parC, DNA topoisomerase 4 subunit A, Pseudomonas putida

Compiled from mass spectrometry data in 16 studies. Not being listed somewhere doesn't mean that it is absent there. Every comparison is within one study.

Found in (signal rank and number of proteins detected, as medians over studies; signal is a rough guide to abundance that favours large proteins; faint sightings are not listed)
  cultured cells; rank 640 of 2000 (15 studies, middle half 510 to 760)

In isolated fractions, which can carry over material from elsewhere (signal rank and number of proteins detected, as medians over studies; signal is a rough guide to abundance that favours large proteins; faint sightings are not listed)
  cultured cells, membranes; rank 440 of 2400 (1 study)

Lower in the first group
  Pseudomonas putida KT2440 CRISPRi strains engineered for isoprenol production | CRISPRi PP_0368+PP_0812+PP_0813+PP_0815 vs control strain | 1.5-fold (n=3)
  Pseudomonas putida KT2440 CRISPRi strains engineered for isoprenol production | CRISPRi PP_0368+PP_0812+PP_0815+PP_2136 vs control strain | 1.7-fold (n=3)
  Pseudomonas putida KT2440 CRISPRi strains engineered for isoprenol production | CRISPRi PP_0812+PP_0813+PP_1317 vs control strain | 1.6-fold (n=3)
  Pseudomonas putida KT2440 CRISPRi strains engineered for isoprenol production | CRISPRi PP_0812+PP_0813+PP_4189 vs control strain | 1.7-fold (n=3); this study has 2 more such comparisons